Title: rpsB (Small ribosomal subunit protein uS2) in Proteus mirabilis

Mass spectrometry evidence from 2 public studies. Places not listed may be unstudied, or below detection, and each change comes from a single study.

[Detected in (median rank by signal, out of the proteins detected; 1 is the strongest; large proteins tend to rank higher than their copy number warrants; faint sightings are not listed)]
cultured cells [no. 19 of 1700 (1 study)]
biofilm (Proteus mirabilis with Escherichia coli) [no. 260 of 5300 (1 study)]
biofilm (Proteus mirabilis with Escherichia coli with Enterococcus faecalis) [no. 280 of 5700 (1 study)]
biofilm (Proteus mirabilis with Enterococcus faecalis) [no. 340 of 5000 (1 study)]